Caenorhabditis elegans egl-27, Egg-laying defective protein 27

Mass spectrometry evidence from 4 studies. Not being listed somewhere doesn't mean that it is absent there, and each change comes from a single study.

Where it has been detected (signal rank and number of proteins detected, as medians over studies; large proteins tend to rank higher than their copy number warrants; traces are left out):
- whole animal — no. 2000 of 4300 (1 study)
- whole body — no. 3400 of 5500 (2 studies, 3000 to 3900)

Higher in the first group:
- whole Caenorhabditis elegans worms; ufd-3 mutant vs wild type: 9.9× (n=3)

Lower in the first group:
- whole adult C. elegans worms; day 5 vs day 1 of adulthood, wild type: 2.4× (n=4)